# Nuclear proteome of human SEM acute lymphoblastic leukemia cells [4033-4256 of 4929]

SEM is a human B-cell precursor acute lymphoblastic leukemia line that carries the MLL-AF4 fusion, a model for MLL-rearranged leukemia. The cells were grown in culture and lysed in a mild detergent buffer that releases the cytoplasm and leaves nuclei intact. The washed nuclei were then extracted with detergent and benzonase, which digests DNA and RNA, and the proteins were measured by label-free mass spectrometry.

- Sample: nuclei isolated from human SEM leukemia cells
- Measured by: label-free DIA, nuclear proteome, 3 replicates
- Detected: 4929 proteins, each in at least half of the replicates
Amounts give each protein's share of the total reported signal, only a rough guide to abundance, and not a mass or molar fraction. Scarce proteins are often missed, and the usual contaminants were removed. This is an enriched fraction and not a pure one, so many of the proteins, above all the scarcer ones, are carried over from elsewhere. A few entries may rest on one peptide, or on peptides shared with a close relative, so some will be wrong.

DOCK9: 9.3 ppm, annotated in: endomembrane system; FEM1B: 9.3 ppm, annotated in: cytoplasm and nucleus; CHTF8: 9.3 ppm, annotated in: nucleus; MED29: 9.3 ppm, annotated in: nucleus; OTUD6B: 9.3 ppm; SECISBP2: 9.3 ppm, annotated in: nucleus and mitochondrion; COX19: 9.2 ppm, annotated in: cytoplasm and cytosol; VEZF1: 9.2 ppm, annotated in: nucleus; FBXL4: 9.2 ppm, annotated in: cytoplasm and nucleus; SOD2: 9.2 ppm, annotated in: mitochondrion; CCNC: 9.2 ppm, annotated in: nucleus; MCM9: 9.2 ppm, annotated in: nucleus and chromosome; SYPL1: 9.2 ppm, annotated in: cytoplasmic vesicle membrane and melanosome; MCRIP2: 9.2 ppm, annotated in: cytoplasm and stress granule; MBLAC2: 9.2 ppm, annotated in: endoplasmic reticulum and cell membrane; TET3: 9.2 ppm, annotated in: nucleus and cytoplasm; MAP3K7: 9.2 ppm, annotated in: cytoplasm and cell membrane; WDR24: 9.2 ppm, annotated in: lysosome; ZBTB11: 9.1 ppm, annotated in: nucleus and nucleolus; SLC4A7: 9.1 ppm, annotated in: basolateral cell membrane and apical cell membrane; ZNF184: 9.1 ppm, annotated in: nucleus; VIPAS39: 9.1 ppm, annotated in: cytoplasm and cytoplasmic vesicle; CDK5RAP1: 9.1 ppm, annotated in: mitochondrion; VPS37B: 9.1 ppm, annotated in: late endosome membrane; ABL1: 9.1 ppm, annotated in: cytoplasm and cytoskeleton; SLC27A3: 9 ppm, annotated in: mitochondrion; RRN3: 9 ppm, annotated in: nucleus and nucleolus; CEP120: 9 ppm, annotated in: cytoplasm and cytoskeleton; MSANTD2: 9 ppm; HELZ: 9 ppm, annotated in: nucleus.
SBNO2: 9 ppm; CNOT8: 9 ppm, annotated in: cytoplasm and nucleus; SLC16A3: 9 ppm, annotated in: cell membrane and basolateral cell membrane; LAMTOR2: 9 ppm, annotated in: late endosome membrane and lysosome; TJP2: 9 ppm, annotated in: cell junction and adherens junction; MARK3: 9 ppm, annotated in: cell membrane and cell projection; CNPY2: 9 ppm, annotated in: endoplasmic reticulum; CDC123: 9 ppm, annotated in: cytoplasm; HDAC6: 8.9 ppm, annotated in: cytoplasm and cytoskeleton; SHANK3: 8.9 ppm, annotated in: cytoplasm and postsynaptic density; LPXN: 8.9 ppm, annotated in: cytoplasm and cell junction; DNMT3B: 8.9 ppm, annotated in: nucleus; RAB12: 8.9 ppm, annotated in: recycling endosome membrane and lysosome; RMI1: 8.9 ppm, annotated in: nucleus; PPP2R2A: 8.9 ppm; ING5: 8.9 ppm, annotated in: nucleus and chromosome; SNX6: 8.8 ppm, annotated in: early endosome and early endosome membrane; VPS4B: 8.8 ppm, annotated in: late endosome membrane; TGFBRAP1: 8.8 ppm, annotated in: cytoplasm and early endosome; WRAP73: 8.8 ppm, annotated in: cytoplasm and cytoskeleton; DOCK5: 8.8 ppm, annotated in: cytoplasm and cell membrane; CLTCL1: 8.8 ppm, annotated in: cytoplasmic vesicle membrane and membrane; CLSPN: 8.8 ppm, annotated in: nucleus; ERGIC2: 8.8 ppm, annotated in: endoplasmic reticulum and Golgi; MRS2: 8.8 ppm, annotated in: mitochondrion; RBM23: 8.8 ppm, annotated in: nucleus; PALLD: 8.8 ppm, annotated in: cytoplasm and cytoskeleton; C7orf50: 8.8 ppm; GSR: 8.8 ppm, annotated in: mitochondrion and cytoplasm; EHBP1: 8.7 ppm, annotated in: cytoplasm and membrane.
QSOX1: 8.7 ppm, annotated in: Golgi and secreted; NDC1: 8.7 ppm, annotated in: nucleus and nuclear pore complex; SQLE: 8.7 ppm, annotated in: microsome membrane and endoplasmic reticulum; HOXA10: 8.7 ppm, annotated in: nucleus; FOXN2: 8.7 ppm, annotated in: nucleus; INPP5K: 8.7 ppm, annotated in: endoplasmic reticulum and cytoplasm; CNDP2: 8.7 ppm, annotated in: cytoplasm; ASCC1: 8.7 ppm, annotated in: nucleus; ARHGAP45: 8.7 ppm, annotated in: cytoplasm and cell projection; PITRM1: 8.7 ppm, annotated in: mitochondrion; PHF11: 8.7 ppm, annotated in: nucleus; SYNRG: 8.7 ppm, annotated in: cytoplasm and Golgi; PNP: 8.6 ppm, annotated in: cytoplasm; TAMM41: 8.6 ppm, annotated in: mitochondrion; NID2: 8.6 ppm, annotated in: secreted and extracellular space; RINT1: 8.6 ppm, annotated in: cytoplasm and endoplasmic reticulum; PWP1: 8.6 ppm, annotated in: nucleus and nucleolus; UBASH3A: 8.6 ppm, annotated in: cytoplasm and nucleus; UBE2W: 8.6 ppm, annotated in: nucleus; BRCA2: 8.6 ppm, annotated in: nucleus and cytoplasm; TIMM23: 8.6 ppm, annotated in: mitochondrion; NET1: 8.6 ppm, annotated in: cytoplasm and nucleus; IMMP2L: 8.5 ppm, annotated in: mitochondrion; TMEM94: 8.5 ppm, annotated in: endoplasmic reticulum; HLA-DPB1: 8.5 ppm, annotated in: cell membrane and endoplasmic reticulum; FOXN3: 8.5 ppm, annotated in: nucleus; TELO2: 8.5 ppm, annotated in: cytoplasm and membrane; RAP1GDS1: 8.5 ppm, annotated in: cytoplasm and cytosol; TASP1: 8.5 ppm; TRERF1: 8.5 ppm, annotated in: nucleus.
TTC13: 8.5 ppm; KATNB1: 8.5 ppm, annotated in: cytoplasm and cytoskeleton; CFDP1: 8.5 ppm, annotated in: chromosome and centromere; PSMB7: 8.4 ppm, annotated in: cytoplasm and nucleus; MICAL3: 8.4 ppm, annotated in: cytoplasm and cell cortex; DDI2: 8.4 ppm, annotated in: cytoplasm and cytosol; HOMER3: 8.4 ppm, annotated in: cytoplasm and postsynaptic density; RALGAPA2: 8.4 ppm, annotated in: cytoplasm; STK35: 8.4 ppm, annotated in: nucleus and nucleolus; DUSP11: 8.4 ppm, annotated in: nucleus; HAT1: 8.4 ppm, annotated in: nucleus and mitochondrion; ALDH16A1: 8.4 ppm; GAPVD1: 8.4 ppm, annotated in: membrane and endosome; TRMT61A: 8.4 ppm, annotated in: nucleus; NUP133: 8.4 ppm, annotated in: nucleus and nuclear pore complex; SNRNP48: 8.4 ppm, annotated in: nucleus; SLC29A1: 8.4 ppm, annotated in: basolateral cell membrane and apical cell membrane; MACO1: 8.3 ppm, annotated in: nucleus and cell projection; ARHGAP10: 8.3 ppm, annotated in: cytoplasm and perinuclear region; NFIL3: 8.3 ppm, annotated in: nucleus; PKP1: 8.3 ppm, annotated in: cell junction and desmosome; TARBP2: 8.3 ppm, annotated in: cytoplasm and perinuclear region; ZSCAN21: 8.3 ppm, annotated in: nucleus; NIPSNAP2: 8.3 ppm, annotated in: mitochondrion; TRAF3IP3: 8.3 ppm, annotated in: cell membrane and Golgi; OMA1: 8.3 ppm, annotated in: mitochondrion; HUWE1: 8.2 ppm, annotated in: cytoplasm and nucleus; RECQL4: 8.2 ppm, annotated in: cytoplasm and nucleus; RANBP10: 8.2 ppm, annotated in: cytoplasm and cytosol; PGM2: 8.2 ppm, annotated in: cytoplasm and cytosol.
RNASEH1: 8.2 ppm, annotated in: cytoplasm; KEAP1: 8.2 ppm, annotated in: cytoplasm and nucleus; UNC13D: 8.2 ppm, annotated in: cytoplasm and membrane; SOWAHD: 8.2 ppm; NEB: 8.2 ppm, annotated in: cytoplasm and myofibril; LRR1: 8.2 ppm, annotated in: nucleus; PIK3CB: 8.2 ppm, annotated in: cytoplasm and nucleus; PNPLA6: 8.1 ppm, annotated in: endoplasmic reticulum; DMXL2: 8.1 ppm, annotated in: cytoplasmic vesicle and secretory vesicle; SAR1A: 8.1 ppm, annotated in: endoplasmic reticulum and Golgi; ALDH6A1: 8.1 ppm, annotated in: mitochondrion; DYNLL1: 8.1 ppm, annotated in: cytoplasm and cytoskeleton; PNPLA8: 8.1 ppm, annotated in: endoplasmic reticulum and mitochondrion; HARS1: 8.1 ppm, annotated in: cytoplasm; LMF1: 8.1 ppm, annotated in: endoplasmic reticulum; IQGAP3: 8 ppm; LYL1: 8 ppm, annotated in: nucleus; HGS: 8 ppm, annotated in: cytoplasm and early endosome membrane; DTNA: 8 ppm, annotated in: cytoplasm and synapse; ODF2: 8 ppm, annotated in: cytoplasm and cytoskeleton; ESPL1: 8 ppm, annotated in: cytoplasm and nucleus; CCDC25: 8 ppm, annotated in: cell membrane and endomembrane system; KRT8: 8 ppm, annotated in: cytoplasm and nucleus; FOSB: 8 ppm, annotated in: nucleus; SRPK3: 7.9 ppm, annotated in: nucleus and cytoplasm; ATP6AP1: 7.9 ppm, annotated in: endoplasmic reticulum and cytoplasmic vesicle; ECT2: 7.9 ppm, annotated in: nucleus and cytoplasm; RARA: 7.9 ppm, annotated in: nucleus and cytoplasm; VGLL4: 7.9 ppm, annotated in: nucleus; CFAP298: 7.9 ppm, annotated in: cytoplasm and cytoskeleton.
CHD2: 7.9 ppm, annotated in: nucleus; ACSL5: 7.9 ppm, annotated in: mitochondrion and endoplasmic reticulum; EPS15: 7.9 ppm, annotated in: cytoplasm and cell membrane; MEAK7: 7.9 ppm, annotated in: membrane and cytoplasm; SARS2: 7.9 ppm, annotated in: mitochondrion; ERICH1: 7.9 ppm; TCF7L2: 7.9 ppm, annotated in: nucleus and pml body; AZGP1: 7.9 ppm, annotated in: secreted; FHOD1: 7.8 ppm, annotated in: cytoplasm and cytoskeleton; PTGR3: 7.8 ppm, annotated in: peroxisome; TMEM120B: 7.8 ppm, annotated in: nucleus; ENDOD1: 7.8 ppm, annotated in: secreted; KATNA1: 7.8 ppm, annotated in: cytoplasm and midbody; MGME1: 7.8 ppm, annotated in: mitochondrion; RICTOR: 7.8 ppm, annotated in: cell membrane and endoplasmic reticulum; NCOA2: 7.8 ppm, annotated in: nucleus; E4F1: 7.8 ppm, annotated in: nucleus and nucleoplasm; RRP7A: 7.8 ppm, annotated in: nucleus and nucleolus; LNPEP: 7.8 ppm, annotated in: cell membrane and secreted; MTG2: 7.8 ppm, annotated in: mitochondrion; CYRIB: 7.8 ppm, annotated in: membrane and mitochondrion; PPP6R1: 7.7 ppm, annotated in: cytoplasm; RFXANK: 7.7 ppm, annotated in: cytoplasm and nucleus; UXS1: 7.7 ppm, annotated in: Golgi; RPS6KA3: 7.7 ppm, annotated in: nucleus and cytoplasm; RAD54B: 7.7 ppm, annotated in: nucleus; RRP15: 7.7 ppm; MSRA: 7.7 ppm, annotated in: mitochondrion and cytoplasm; ANKRD12: 7.7 ppm, annotated in: nucleus; USP9X: 7.7 ppm, annotated in: cytoplasm and cytosol.
GRAP: 7.7 ppm, annotated in: membrane and synapse; LPCAT4: 7.7 ppm, annotated in: endoplasmic reticulum; POR: 7.6 ppm, annotated in: endoplasmic reticulum; KNOP1: 7.6 ppm, annotated in: nucleus and nucleolus; NOMO1: 7.6 ppm, annotated in: endoplasmic reticulum; KCTD1: 7.6 ppm, annotated in: nucleus; PPP4R3B: 7.6 ppm, annotated in: cytoplasm and cytoskeleton; MOB3A: 7.6 ppm; PARS2: 7.6 ppm, annotated in: mitochondrion; ZBTB43: 7.6 ppm, annotated in: nucleus; B4GALT3: 7.6 ppm, annotated in: Golgi; RBMS1: 7.6 ppm, annotated in: nucleus; RETSAT: 7.6 ppm, annotated in: endoplasmic reticulum; ZNF276: 7.6 ppm, annotated in: nucleus and chromosome; WARS1: 7.6 ppm, annotated in: cytoplasm; HOMER2: 7.6 ppm, annotated in: cytoplasm and cell membrane; SMAD1: 7.5 ppm, annotated in: cytoplasm and nucleus; FOCAD: 7.5 ppm, annotated in: cell junction and focal adhesion; ZC3H6: 7.5 ppm; DDX52: 7.5 ppm, annotated in: nucleus and nucleolus; KXD1: 7.5 ppm, annotated in: lysosome; MCAM: 7.5 ppm, annotated in: membrane; CRYBG3: 7.5 ppm; TAPBP: 7.5 ppm, annotated in: endoplasmic reticulum; ZNF423: 7.5 ppm, annotated in: nucleus; LAP3: 7.5 ppm, annotated in: cytoplasm; MPP7: 7.5 ppm, annotated in: membrane and lateral cell membrane; LY75: 7.5 ppm, annotated in: membrane; PDF: 7.5 ppm, annotated in: mitochondrion; FAM81A: 7.5 ppm, annotated in: postsynaptic density and cytoplasm.
NLRC3: 7.4 ppm, annotated in: cytoplasm; RIOK2: 7.4 ppm, annotated in: cytoplasm; CIB1: 7.4 ppm, annotated in: membrane and cell membrane; TXNDC12: 7.4 ppm, annotated in: endoplasmic reticulum; SHCBP1: 7.3 ppm, annotated in: midbody and cytoplasm; SMG5: 7.3 ppm, annotated in: cytoplasm and nucleus; TIMM8A: 7.3 ppm, annotated in: mitochondrion; CACNB4: 7.3 ppm; OS9: 7.3 ppm, annotated in: endoplasmic reticulum; MPDU1: 7.3 ppm, annotated in: membrane; TLR9: 7.3 ppm, annotated in: endoplasmic reticulum and early endosome membrane; ACTN2: 7.3 ppm, annotated in: cytoplasm and myofibril; STRN3: 7.3 ppm, annotated in: cytoplasm and membrane; DAAM1: 7.3 ppm, annotated in: cytoplasm and cytoskeleton.